## Serine/threonine-protein kinase PLK4 (PLK4), Homo sapiens

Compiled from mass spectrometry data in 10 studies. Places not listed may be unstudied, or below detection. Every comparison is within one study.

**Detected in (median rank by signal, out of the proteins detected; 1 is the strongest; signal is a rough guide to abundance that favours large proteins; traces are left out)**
- WM239A cells | #4400 of 7200 (1 study)

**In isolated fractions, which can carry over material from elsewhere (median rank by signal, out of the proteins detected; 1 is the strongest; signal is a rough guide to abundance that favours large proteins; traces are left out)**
- KE-37 cells, centrosomes | #850 of 3000 (1 study)

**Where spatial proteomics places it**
- cytosol, including cytoskeleton | HCC827 cells

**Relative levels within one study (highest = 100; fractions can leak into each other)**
- fractions of neural stem cells: cytosol 100, whole 86

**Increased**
- human HEK293T cells; MLN4924 (2 µM, 24 h) vs DMSO: 1.7× (n=3)

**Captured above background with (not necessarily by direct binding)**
- APEX2 proximity-labelling streptavidin pull-downs from human HEK293 Flp-In T-REx cells; APEX2-ULK1 vs APEX2 alone, both with non-targeting siRNA: quantified only in APEX2-ULK1, control siRNA (n=3)
- APEX2 proximity-labelling streptavidin pull-downs from human U2OS Flp-In T-REx cells expressing mitochondria-anchored FRB-FIS1; APEX2-ULK1 wild type vs APEX2 alone, both tethered to mitochondria: quantified only in ULK1 wild-type (n=3)

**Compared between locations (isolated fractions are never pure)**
- human neural stem cells; nucleus vs whole cell input: quantified only in whole cell input (n=4)
- human neural stem cells; nucleus vs cytosol: quantified only in cytosol (n=4)

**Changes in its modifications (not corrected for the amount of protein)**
- S378 phosphorylation (O00444): human NCI-H358 lung cancer cells; MRTX1257 (72 h) vs DMSO: 1.3× lower (n=4)
- S421 phosphorylation (O00444): human BL-2 Burkitt lymphoma cells; 30 min anti-IgM stimulation vs unstimulated, both with DMSO solvent: 2× higher (n=2)
- S421 phosphorylation (O00444): human DLD-1 cells; 10% serum (10 min) vs untreated: 1.7× higher (n=4)
- S421 phosphorylation (O00444): human SU-DHL-4 cells; additional 10% serum (10 min) vs untreated: 6.1× higher (n=4)
- S665 phosphorylation (O00444): human ML-1 cells; 10% serum (10 min) vs untreated: 14× lower (n=4)
- T423 phosphorylation (O00444): human BL-2 Burkitt lymphoma cells; 30 min anti-IgM stimulation vs unstimulated, both with DMSO solvent: 1.6× higher (n=2)